## TG 18:1_22:5_22:6

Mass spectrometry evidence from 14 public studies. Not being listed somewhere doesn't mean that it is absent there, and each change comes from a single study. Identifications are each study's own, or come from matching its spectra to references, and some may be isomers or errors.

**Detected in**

- liver (Mus musculus) — 3 studies
- blood plasma (Mus musculus) — 2 studies
- whole body (Haemonchus contortus) — 1 study
- A375 cells (Homo sapiens) — 1 study
- U2OS cells (Homo sapiens) — 1 study
- adrenal gland (Mus musculus) — 1 study
- brown adipose tissue (Mus musculus) — 1 study
- testis (Mus musculus) — 1 study
- blood serum (Mus musculus) — 1 study
- adipose tissue (Mus musculus) — 1 study
- heart (Mus musculus) — 1 study
- bone marrow-derived macrophages (Mus musculus) — 1 study
- brain (Mus musculus) — 1 study
- blood plasma (Rattus norvegicus) — 1 study

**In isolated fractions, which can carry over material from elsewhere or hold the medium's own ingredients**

- heart, mitochondria (Mus musculus) — 1 study

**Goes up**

- high-fat diet for 10 weeks vs chow diet, both in adult mice, in blood plasma of male C57BL/6 mice: 1.6× (n=10)
- high-fat diet vs chow diet, both with plain water, in serum of adult male C57BL/6 mice: 2.3× (n=11)
- hepatocyte-specific Fitm2 knockout vs floxed control, in liver of chow-fed mice: 1.9× (n=5)
- dimerizer (8 h) vs untreated, in human U2OS osteosarcoma cells expressing Dmr-PERK: 1.8× (n=3)
- dimerizer (24 h) vs untreated, in human U2OS osteosarcoma cells expressing Dmr-PERK: 2.9× (n=3)

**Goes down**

- pansteatitis-affected vs healthy, in males, in plasma of wild male Mozambique tilapia: 1.8× (n=13)
- after meal vs before meal, control low-fat diet, in blood plasma of rats fed a low-fat control diet: 2.3× (n=10)
- after meal vs before meal, high-fat diet, in blood plasma of rats fed a high-fat diet: 2.5× (n=10)
- deoxycholic acid in drinking water vs plain water, both on chow diet, in serum of adult male C57BL/6 mice: 2.4× (n=11)
- Fads2 knockout vs wild type, in brown adipose tissue of 8-10 week old male C57BL/6J mice: 2.8× (n=3)